**PA3347 (STAS domain-containing protein), Pseudomonas aeruginosa [Q9HYP8]**

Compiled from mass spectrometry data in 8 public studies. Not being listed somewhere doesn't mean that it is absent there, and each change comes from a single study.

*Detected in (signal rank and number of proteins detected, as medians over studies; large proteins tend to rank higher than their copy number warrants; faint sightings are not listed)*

- cultured cells | no. 520 of 2800 (7 studies, 190 to 1600)

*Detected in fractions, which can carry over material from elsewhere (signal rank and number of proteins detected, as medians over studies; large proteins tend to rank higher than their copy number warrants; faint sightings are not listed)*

- cultured cells, soluble fraction | no. 370 of 2200 (1 study)

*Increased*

- hydrogen peroxide (2 h) vs untreated 2 h control — Pseudomonas aeruginosa clinical isolate LESB58 grown in cation-adjusted Mueller-Hinton broth — 2.9x (n=4)

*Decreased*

- aztreonam (4 h) vs untreated 4 h control — Pseudomonas aeruginosa clinical isolate LESB58 grown in cation-adjusted Mueller-Hinton broth — 2x (n=4)
- carbenicillin (4 h) vs untreated 4 h control — Pseudomonas aeruginosa clinical isolate LESB58 grown in cation-adjusted Mueller-Hinton broth — 2.1x (n=4)
- piperacillin (4 h) vs untreated 4 h control — Pseudomonas aeruginosa clinical isolate LESB58 grown in cation-adjusted Mueller-Hinton broth — 1.9x (n=4)
- oxaborole-resistant mutant 5 vs wild type — Pseudomonas aeruginosa cultured in LB medium to early stationary phase — 3.1x (n=4)
- oxaborole-resistant mutant 7 vs wild type — Pseudomonas aeruginosa cultured in LB medium to early stationary phase — 3.1x (n=4)
- oxaborole-resistant mutant 10 vs wild type — Pseudomonas aeruginosa cultured in LB medium to early stationary phase — 4.8x (n=4)
- oxaborole-resistant mutant 11 vs wild type — Pseudomonas aeruginosa cultured in LB medium to early stationary phase — 6.2x (n=4)